HEXIM1 – Uncharacterized protein in Sus scrofa

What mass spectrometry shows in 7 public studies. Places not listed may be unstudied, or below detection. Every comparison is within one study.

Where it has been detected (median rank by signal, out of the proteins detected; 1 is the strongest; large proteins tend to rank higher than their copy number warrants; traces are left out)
endometrium | rank 1500 of 5100 (1 study)
lung | rank 2700 of 4600 (1 study)
anterior pituitary cells | rank 3200 of 6400 (1 study)
pancreatic ductal organoids | rank 3600 of 8300 (1 study)
granulosa cells | rank 2800 of 4300 (1 study)
pancreas | rank 3700 of 6000 (1 study)
liver | rank 3800 of 5600 (1 study)